**Proteins of mouse liver from young and aged mice (rows 1–257 of 3087)**

Whole livers from young and aged mice were analysed by label-free shotgun proteomics, and the samples are combined here into a single liver profile. The study looked at ageing-associated fatty liver, where the enzyme OGT adds O-GlcNAc sugar groups to the protein AIMP2, which in turn is linked to overactivation of the DNA-repair enzyme PARP1.

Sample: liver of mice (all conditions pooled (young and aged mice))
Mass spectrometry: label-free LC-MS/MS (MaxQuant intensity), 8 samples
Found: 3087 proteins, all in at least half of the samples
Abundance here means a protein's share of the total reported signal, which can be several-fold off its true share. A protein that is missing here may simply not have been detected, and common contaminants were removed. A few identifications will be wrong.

| symbol | name | share (%) |
| --- | --- | --- |
| Cps1 | Carbamoyl-phosphate synthase [ammonia], mitochondrial | 13 |
| Bhmt | Betaine--homocysteine S-methyltransferase 1 | 2.2 |
| Ca3 | Carbonic anhydrase 3 | 1.8 |
| Acaa2 | 3-ketoacyl-CoA thiolase, mitochondrial | 1.7 |
| Ass1 | Argininosuccinate synthase | 1.7 |
| Atp5f1b | ATP synthase F(1) complex catalytic subunit beta, mitochondrial | 1.6 |
| Actb/Actg1 | Actin, cytoplasmic 1 | 1.4 |
| Aldob | Fructose-bisphosphate aldolase B | 1.4 |
| Gstp1 | Glutathione S-transferase P 1 | 1.3 |
| Fabp1 | Fatty acid-binding protein, liver | 1.2 |
| Gsta3 | Glutathione S-transferase A3 | 1.2 |
| Atp5f1a | ATP synthase F(1) complex subunit alpha, mitochondrial | 1.1 |
| Aldh1l1 | Cytosolic 10-formyltetrahydrofolate dehydrogenase | 1.1 |
| Gstm1 | Glutathione S-transferase Mu 1 | 1.1 |
| Cat | Catalase | 1 |
| Gapdh | Glyceraldehyde-3-phosphate dehydrogenase | 0.92 |
| Arg1 | Arginase-1 | 0.91 |
| Glud1 | Glutamate dehydrogenase 1, mitochondrial | 0.89 |
| Ahcy | Adenosylhomocysteinase | 0.8 |
| Aldh2 | Aldehyde dehydrogenase, mitochondrial | 0.78 |
| Hmgcs2 | Hydroxymethylglutaryl-CoA synthase, mitochondrial | 0.77 |
| Hspd1 | 60 kDa heat shock protein, mitochondrial | 0.74 |
| Pc | Pyruvate carboxylase, mitochondrial | 0.73 |
| Eef1a1 | Elongation factor 1-alpha 1 | 0.72 |
| Aldh1a1 | Aldehyde dehydrogenase 1A1 | 0.7 |
| P4hb | Protein disulfide-isomerase | 0.7 |
| Mup1/Mup18/Mup6/… | Major urinary protein 1 | 0.69 |
| Eno1 | Alpha-enolase | 0.68 |
| Hspa5 | Endoplasmic reticulum chaperone BiP | 0.65 |
| Fbp1 | Fructose-1,6-bisphosphatase 1 | 0.56 |
| Fasn | Fatty acid synthase | 0.53 |
| Sord | Sorbitol dehydrogenase | 0.53 |
| Adh1 | Alcohol dehydrogenase 1 | 0.53 |
| Krt18 | Keratin, type I cytoskeletal 18 | 0.53 |
| Mat1a | S-adenosylmethionine synthase isoform type-1 | 0.52 |
| Hspa8 | Heat shock cognate 71 kDa protein | 0.51 |
| Krt8 | Keratin, type II cytoskeletal 8 | 0.51 |
| Ces1d | Carboxylesterase 1D | 0.5 |
| Rgn | Regucalcin | 0.48 |
| Scp2 | Sterol carrier protein 2 | 0.46 |
| Sardh | Sarcosine dehydrogenase, mitochondrial | 0.44 |
| Sod1 | Superoxide dismutase [Cu-Zn] | 0.43 |
| Hpd | 4-hydroxyphenylpyruvate dioxygenase | 0.41 |
| Fah | Fumarylacetoacetase | 0.41 |
| Got2 | Aspartate aminotransferase, mitochondrial | 0.41 |
| Akr1c6 | Estradiol 17 beta-dehydrogenase 5 | 0.4 |
| Selenbp2 | Selenium-binding protein 2 | 0.4 |
| Acox1 | Peroxisomal acyl-coenzyme A oxidase 1 | 0.4 |
| Hsp90b1 | Endoplasmin | 0.38 |
| Otc | Ornithine transcarbamylase, mitochondrial | 0.38 |
| Idh1 | Isocitrate dehydrogenase [NADP] cytoplasmic | 0.38 |
| Dmgdh | Dimethylglycine dehydrogenase, mitochondrial | 0.36 |
| Hadha | Trifunctional enzyme subunit alpha, mitochondrial | 0.36 |
| Ephx2 | Bifunctional epoxide hydrolase 2 | 0.36 |
| Etfa | Electron transfer flavoprotein subunit alpha, mitochondrial | 0.35 |
| Hbb-b1 | Hemoglobin subunit beta-1 | 0.35 |
| Alb | Albumin | 0.35 |
| Asl | Argininosuccinate lyase | 0.34 |
| Hsp90ab1 | Heat shock protein HSP 90-beta | 0.34 |
| Gnmt | Glycine N-methyltransferase | 0.33 |
| Pygl | Glycogen phosphorylase, liver form | 0.32 |
| Pdia3 | Protein disulfide-isomerase A3 | 0.32 |
| Prdx1 | Peroxiredoxin-1 | 0.3 |
| Pgk1 | Phosphoglycerate kinase 1 | 0.29 |
| Hspa9 | Stress-70 protein, mitochondrial | 0.29 |
| Acat1 | Acetyl-CoA acetyltransferase, mitochondrial | 0.29 |
| Ldha | L-lactate dehydrogenase A chain | 0.29 |
| Prdx6 | Peroxiredoxin-6 | 0.28 |
| Tkfc | Triokinase/FMN cyclase | 0.28 |
| Glul | Glutamine synthetase | 0.26 |
| Mdh1 | Malate dehydrogenase, cytoplasmic | 0.25 |
| Aldh4a1 | Delta-1-pyrroline-5-carboxylate dehydrogenase, mitochondrial | 0.25 |
| Tkt | Transketolase | 0.25 |
| Ppia | Peptidyl-prolyl cis-trans isomerase A | 0.25 |
| Gstz1 | Maleylacetoacetate isomerase | 0.25 |
| Tubb4b/Tubb4a | Tubulin beta-4B chain | 0.25 |
| Acsl1 | Long-chain-fatty-acid--CoA ligase 1 | 0.24 |
| Tpi1 | Triosephosphate isomerase | 0.24 |
| Cyb5a | Cytochrome b5 | 0.24 |
| Eef2 | Elongation factor 2 | 0.23 |
| Aldh6a1 | Methylmalonate-semialdehyde/malonate-semialdehyde dehydrogenase [acylating], mitochondrial | 0.23 |
| Mdh2 | Malate dehydrogenase, mitochondrial | 0.22 |
| Pah | Phenylalanine-4-hydroxylase | 0.22 |
| Ugt1a1 | UDP-glucuronosyltransferase 1A1 | 0.21 |
| Vcp | Transitional endoplasmic reticulum ATPase | 0.2 |
| Pgm1 | Phosphoglucomutase-1 | 0.2 |
| Ces3a | Carboxylesterase 3A | 0.2 |
| Hadhb | Trifunctional enzyme subunit beta, mitochondrial | 0.2 |
| Ces1f | Carboxylesterase 1F | 0.2 |
| Dbi | Acyl-CoA-binding protein | 0.19 |
| Hadh | Hydroxyacyl-coenzyme A dehydrogenase, mitochondrial | 0.19 |
| Etfb | Electron transfer flavoprotein subunit beta | 0.19 |
| Ehhadh | Peroxisomal bifunctional enzyme | 0.19 |
| Aldh7a1 | Alpha-aminoadipic semialdehyde dehydrogenase | 0.19 |
| Acaa1a | 3-ketoacyl-CoA thiolase A, peroxisomal | 0.19 |
| Aco1 | Cytoplasmic aconitate hydratase | 0.18 |
| Uqcrc2 | Cytochrome b-c1 complex subunit 2, mitochondrial | 0.18 |
| Mthfd1 | C-1-tetrahydrofolate synthase, cytoplasmic | 0.18 |
| Akr1a1 | Aldo-keto reductase family 1 member A1 | 0.18 |
| Slc25a5 | ADP/ATP translocase 2 | 0.18 |
| Actc1/Acta1 | Actin, alpha cardiac muscle 1 | 0.17 |
| Haao | 3-hydroxyanthranilate 3,4-dioxygenase | 0.16 |
| Cth | Cystathionine gamma-lyase | 0.16 |
| Uox | Uricase | 0.16 |
| Ugt2b17 | UDP-glucuronosyltransferase 2B17 | 0.16 |
| Oat | Ornithine aminotransferase, mitochondrial | 0.16 |
| Tuba1c/Tuba1b | Tubulin alpha-1C chain | 0.16 |
| Cltc | Clathrin heavy chain 1 | 0.16 |
| Calr | Calreticulin | 0.16 |
| Cyp2d26 | Cytochrome P450 2D26 | 0.16 |
| Got1 | Aspartate aminotransferase, cytoplasmic | 0.15 |
| Hgd | Homogentisate 1,2-dioxygenase | 0.15 |
| Uqcrc1 | Cytochrome b-c1 complex subunit 1, mitochondrial | 0.15 |
| Uroc1 | Urocanate hydratase | 0.15 |
| Lap3 | Cytosol aminopeptidase | 0.15 |
| Acsf2 | Medium-chain acyl-CoA ligase ACSF2, mitochondrial | 0.15 |
| Fh | Fumarate hydratase, mitochondrial | 0.15 |
| Acadm | Medium-chain specific acyl-CoA dehydrogenase, mitochondrial | 0.14 |
| Cyp2e1 | Cytochrome P450 2E1 | 0.14 |
| Aass | Alpha-aminoadipic semialdehyde synthase, mitochondrial | 0.14 |
| Fmo5 | Flavin-containing monooxygenase 5 | 0.14 |
| Acsm1 | Acyl-coenzyme A synthetase ACSM1, mitochondrial | 0.14 |
| Tst | Thiosulfate sulfurtransferase | 0.14 |
| Pklr | Pyruvate kinase PKLR | 0.14 |
| Pdia4 | Protein disulfide-isomerase A4 | 0.13 |
| Por | NADPH--cytochrome P450 reductase | 0.13 |
| Slc25a13 | Electrogenic aspartate/glutamate antiporter SLC25A13, mitochondrial | 0.13 |
| Acadvl | Very long-chain specific acyl-CoA dehydrogenase, mitochondrial | 0.13 |
| Snd1 | Staphylococcal nuclease domain-containing protein 1 | 0.13 |
| Cyp2f2 | Cytochrome P450 2F2 | 0.13 |
| Acat2 | Acetyl-CoA acetyltransferase, cytosolic | 0.13 |
| Sdha | Succinate dehydrogenase [ubiquinone] flavoprotein subunit, mitochondrial | 0.12 |
| Aox3 | Aldehyde oxidase 3 | 0.12 |
| Gpx1 | Glutathione peroxidase 1 | 0.12 |
| Myh9 | Myosin-9 | 0.12 |
| Hsd17b4 | Peroxisomal multifunctional enzyme type 2 | 0.12 |
| Gpd1 | Glycerol-3-phosphate dehydrogenase [NAD(+)], cytoplasmic | 0.12 |
| Ugp2 | UTP--glucose-1-phosphate uridylyltransferase | 0.12 |
| Cyp2d10 | Cytochrome P450 2D10 | 0.12 |
| Aco2 | Aconitate hydratase, mitochondrial | 0.12 |
| Mtco2 | Cytochrome c oxidase subunit 2 | 0.12 |
| Acadl | Long-chain specific acyl-CoA dehydrogenase, mitochondrial | 0.12 |
| Gcdh | Glutaryl-CoA dehydrogenase, mitochondrial | 0.12 |
| Akr1d1 | Aldo-keto reductase family 1 member D1 | 0.11 |
| Hdlbp | Vigilin | 0.11 |
| Actn4 | Alpha-actinin-4 | 0.11 |
| Acly | ATP-citrate synthase | 0.11 |
| Sec14l2 | SEC14-like protein 2 | 0.11 |
| Mttp | Microsomal triglyceride transfer protein large subunit | 0.11 |
| Suclg2 | Succinate--CoA ligase [GDP-forming] subunit beta, mitochondrial | 0.11 |
| H2bc4/H2bc9/H2bc7/… | Histone H2B type 1-C/E/G | 0.11 |
| Aldh8a1 | 2-aminomuconic semialdehyde dehydrogenase | 0.11 |
| Acads | Short-chain specific acyl-CoA dehydrogenase, mitochondrial | 0.11 |
| Rrbp1 | Ribosome-binding protein 1 | 0.11 |
| Cyb5r3 | NADH-cytochrome b5 reductase 3 | 0.11 |
| Ftcd | Formimidoyltransferase-cyclodeaminase | 0.11 |
| Cyp2c29 | Cytochrome P450 2C29 | 0.11 |
| Ndrg2 | Protein NDRG2 | 0.11 |
| Rps27a/Ubc/Ubb/… | Ubiquitin-ribosomal protein eS31 fusion protein | 0.11 |
| Atp5pd | ATP synthase peripheral stalk subunit d, mitochondrial | 0.1 |
| Apoa1 | Apolipoprotein A-I | 0.1 |
| Hnrnpa2b1 | Heterogeneous nuclear ribonucleoproteins A2/B1 | 0.1 |
| Anxa6 | Annexin A6 | 0.1 |
| Pgam1 | Phosphoglycerate mutase 1 | 0.1 |
| Sptan1 | Spectrin alpha chain, non-erythrocytic 1 | 0.1 |
| Atp5po | ATP synthase peripheral stalk subunit OSCP, mitochondrial | 0.1 |
| Adk | Adenosine kinase | 0.099 |
| Ftl1 | Ferritin light chain 1 | 0.097 |
| Cs | Citrate synthase, mitochondrial | 0.096 |
| Ces2a | Pyrethroid hydrolase Ces2a | 0.095 |
| Hal | Histidine ammonia-lyase | 0.094 |
| Adh5 | Alcohol dehydrogenase class-3 | 0.094 |
| Anxa5 | Annexin A5 | 0.093 |
| Iqgap2 | Ras GTPase-activating-like protein IQGAP2 | 0.093 |
| Cyp3a11 | Cytochrome P450 3A11 | 0.092 |
| Phb1 | Prohibitin 1 | 0.091 |
| Nme2 | Nucleoside diphosphate kinase B | 0.091 |
| Hyou1 | Hypoxia up-regulated protein 1 | 0.091 |
| Eci1 | Enoyl-CoA delta isomerase 1, mitochondrial | 0.09 |
| Qdpr | Dihydropteridine reductase | 0.09 |
| Slc27a2 | Long-chain fatty acid transport protein 2 | 0.089 |
| Phb2 | Prohibitin-2 | 0.087 |
| Ddt | D-dopachrome decarboxylase | 0.086 |
| Pgrmc1 | Membrane-associated progesterone receptor component 1 | 0.086 |
| Eif4a1 | Eukaryotic initiation factor 4A-I | 0.086 |
| Decr1 | 2,4-dienoyl-CoA reductase [(3E)-enoyl-CoA-producing], mitochondrial | 0.086 |
| C3 | Complement C3 | 0.085 |
| Glo1 | Lactoylglutathione lyase | 0.085 |
| Pck1 | Phosphoenolpyruvate carboxykinase, cytosolic [GTP] | 0.084 |
| Gpi | Glucose-6-phosphate isomerase | 0.084 |
| Rpsa | Small ribosomal subunit protein uS2 | 0.084 |
| Serpina1d | Alpha-1-antitrypsin 1-4 | 0.082 |
| Ephx1 | Epoxide hydrolase 1 | 0.082 |
| Hsd17b10 | 3-hydroxyacyl-CoA dehydrogenase type-2 | 0.082 |
| Aifm1 | Apoptosis-inducing factor 1, mitochondrial | 0.082 |
| Echs1 | Enoyl-CoA hydratase, mitochondrial | 0.082 |
| Tf | Serotransferrin | 0.081 |
| Maob | Amine oxidase [flavin-containing] B | 0.08 |
| Aldh9a1 | 4-trimethylaminobutyraldehyde dehydrogenase | 0.08 |
| Me1 | NADP-dependent malic enzyme | 0.08 |
| Dpys | Dihydropyrimidinase | 0.08 |
| Abat | 4-aminobutyrate aminotransferase, mitochondrial | 0.08 |
| Ppa1 | Inorganic pyrophosphatase | 0.08 |
| Ivd | Isovaleryl-CoA dehydrogenase, mitochondrial | 0.079 |
| Rdx | Radixin | 0.078 |
| Prdx5 | Peroxiredoxin-5, mitochondrial | 0.077 |
| Ganab | Neutral alpha-glucosidase AB | 0.077 |
| Glyat | Glycine N-acyltransferase | 0.077 |
| Rpn1 | Dolichyl-diphosphooligosaccharide--protein glycosyltransferase subunit 1 | 0.077 |
| Etfdh | Electron transfer flavoprotein-ubiquinone oxidoreductase, mitochondrial | 0.076 |
| Hacl1 | 2-hydroxyacyl-CoA lyase 1 | 0.076 |
| Rida | 2-iminobutanoate/2-iminopropanoate deaminase | 0.076 |
| Shmt2 | Serine hydroxymethyltransferase, mitochondrial | 0.075 |
| Abcd3 | ATP-binding cassette sub-family D member 3 | 0.074 |
| Aldh1a7 | Aldehyde dehydrogenase, cytosolic 1 | 0.074 |
| Suclg1 | Succinate--CoA ligase [ADP/GDP-forming] subunit alpha, mitochondrial | 0.074 |
| Cycs | Cytochrome c, somatic | 0.073 |
| Prdx4 | Peroxiredoxin-4 | 0.073 |
| Grhpr | Glyoxylate reductase/hydroxypyruvate reductase | 0.072 |
| Cpt2 | Carnitine O-palmitoyltransferase 2, mitochondrial | 0.072 |
| Aadac | Arylacetamide deacetylase | 0.071 |
| Hist2h2aa1/H2ac20 | Histone H2A type 2-A | 0.071 |
| Sds | L-serine dehydratase/L-threonine deaminase | 0.07 |
| Cyb5b | Cytochrome b5 type B | 0.07 |
| Rpl4 | Large ribosomal subunit protein uL4 | 0.07 |
| Suox | Sulfite oxidase, mitochondrial | 0.069 |
| Mug1 | Murinoglobulin-1 | 0.069 |
| Aldh1b1 | Aldehyde dehydrogenase X, mitochondrial | 0.069 |
| Atp5pb | ATP synthase peripheral stalk subunit b, mitochondrial | 0.069 |
| Pcca | Propionyl-CoA carboxylase alpha chain, mitochondrial | 0.069 |
| Pdia6 | Protein disulfide-isomerase A6 | 0.068 |
| Aldh3a2 | Aldehyde dehydrogenase family 3 member A2 | 0.068 |
| Ugdh | UDP-glucose 6-dehydrogenase | 0.067 |
| Cyp2a12 | Cytochrome P450 2A12 | 0.067 |
| Cyp1a2 | Cytochrome P450 1A2 | 0.067 |
| Dbt | Lipoamide acyltransferase component of branched-chain alpha-keto acid dehydrogenase complex, mitochondrial | 0.067 |
| Cyp2c50 | Cytochrome P450 2C50 | 0.067 |
| Hsp90aa1 | Heat shock protein HSP 90-alpha | 0.067 |
| Uba1 | Ubiquitin-like modifier-activating enzyme 1 | 0.066 |
| Ndufs1 | NADH-ubiquinone oxidoreductase 75 kDa subunit, mitochondrial | 0.066 |
| Ywhae | 14-3-3 protein epsilon | 0.066 |
| Tufm | Elongation factor Tu, mitochondrial | 0.065 |
| Cbs | Cystathionine beta-synthase | 0.064 |
| Ak2 | Adenylate kinase 2, mitochondrial | 0.064 |
| Rpl7 | Large ribosomal subunit protein uL30 | 0.064 |
| Gpt | Alanine aminotransferase 1 | 0.064 |
| Flnb | Filamin-B | 0.064 |
| H4c1 | Histone H4 | 0.063 |
| Cyp2d9 | Cytochrome P450 2D9 | 0.063 |
| Rps4x | Small ribosomal subunit protein eS4 | 0.063 |
| Ywhaz | 14-3-3 protein zeta/delta | 0.063 |
| Gm4952 | Glycine N-acyltransferase-like protein | 0.063 |
| Blvrb | Flavin reductase (NADPH) | 0.063 |
| Dld | Dihydrolipoyl dehydrogenase, mitochondrial | 0.062 |
| Immt | MICOS complex subunit Mic60 | 0.061 |
| Akr1c13 | Aldo-keto reductase family 1 member C13 | 0.061 |
| Rps3 | Small ribosomal subunit protein uS3 | 0.061 |

Carbamoyl-phosphate synthase 1 leads the list by a wide margin, and the other urea-cycle enzymes (argininosuccinate synthase, arginase-1, ornithine transcarbamylase) rank high, as expected for hepatocytes. Methionine-cycle enzymes (Bhmt, Mat1a, Ahcy), glutathione S-transferases and the hepatocyte keratins 8 and 18 are also prominent.